# Pseudomonas aeruginosa erdR – Response regulator ErdR

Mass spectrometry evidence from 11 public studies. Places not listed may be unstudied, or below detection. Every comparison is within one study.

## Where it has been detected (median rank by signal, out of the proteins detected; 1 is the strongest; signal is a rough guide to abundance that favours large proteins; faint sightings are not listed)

* intracellular in epithelial cells (Pseudomonas aeruginosa with Homo sapiens); rank 94 of 4200 (1 study)
* cultured cells (Pseudomonas aeruginosa with Pseudomonas phage WCHPA-P1); rank 860 of 3400 (1 study)
* cultured cells; rank 820 of 2800 (9 studies, middle half 420 to 1100)
* cultured cells (Pseudomonas aeruginosa with Pseudomonas phage phiKZ); rank 1200 of 3300 (1 study)

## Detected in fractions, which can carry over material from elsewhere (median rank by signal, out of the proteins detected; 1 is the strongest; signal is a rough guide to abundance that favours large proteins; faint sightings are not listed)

* cultured cells, soluble fraction; rank 620 of 2200 (1 study)

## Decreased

* carbenicillin (4 h) vs untreated 4 h control — Pseudomonas aeruginosa clinical isolate LESB58 grown in cation-adjusted Mueller-Hinton broth — 1.7-fold (n=4)